FAD assembly factor SdhE (sdhE), Pseudomonas putida [Q88MZ4]

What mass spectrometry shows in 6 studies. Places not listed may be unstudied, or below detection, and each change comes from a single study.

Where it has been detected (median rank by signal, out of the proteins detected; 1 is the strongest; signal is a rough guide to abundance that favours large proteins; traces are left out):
• cultured cells: no. 1400 of 2000 (5 studies, 950 to 2200)

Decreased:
• Pseudomonas putida KT2440 engineered strain 2595 | 48 h vs 8 h in deepwell plates | 1.9× (n=3)
• Pseudomonas putida KT2440 CRISPRi strains engineered for isoprenol production | CRISPRi PP_0812+PP_0813+PP_0814 vs control strain | 1.6× (n=3)
• Pseudomonas putida KT2440 CRISPRi strains engineered for isoprenol production | CRISPRi PP_0812+PP_0813+PP_4189 vs control strain | 1.7× (n=3)